gltJ Glutamate/aspartate import permease protein GltJ in Escherichia coli

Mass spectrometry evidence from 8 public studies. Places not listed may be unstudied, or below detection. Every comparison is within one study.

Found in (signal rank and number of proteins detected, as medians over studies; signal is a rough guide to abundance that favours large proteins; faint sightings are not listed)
  cultured cells — no. 1200 of 2300 (5 studies, 710 to 1600)
  biofilm — no. 1700 of 2400 (1 study)

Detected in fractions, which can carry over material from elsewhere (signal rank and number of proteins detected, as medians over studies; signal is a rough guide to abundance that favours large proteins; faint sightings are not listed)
  cultured cells, protein aggregates — no. 640 of 2400 (1 study)

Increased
  hfq deletion vs wild type — Escherichia coli K-12 MG1655 cells grown in Gutnick minimal medium and nitrogen-starved for 24 h — 4.7x (n=3)

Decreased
  norvaline added vs no addition, editing-deficient IleRS with clpB deletion — Escherichia coli K-12 cells — 1.8x (n=4)
  norvaline added vs no addition, editing-deficient IleRS — Escherichia coli K-12 cells — 1.6x (n=4)
  nitroxoline-resistant mutant M1 vs wild type — Escherichia coli ATCC 25922 grown to early stationary phase in Mueller-Hinton broth — 8x (n=4)
  nitroxoline-resistant mutant M7 vs wild type — Escherichia coli ATCC 25922 grown to early stationary phase in Mueller-Hinton broth — 5.8x (n=4)
  tolC ybjP double deletion vs wild type, exponential phase — Escherichia coli BW25113 cells grown in Mueller Hinton broth, exponential phase — 2.2x (n=3)
  tolC ybjP double deletion vs wild type, stationary phase — Escherichia coli BW25113 cells grown in Mueller Hinton broth, stationary phase — 2.3x (n=3)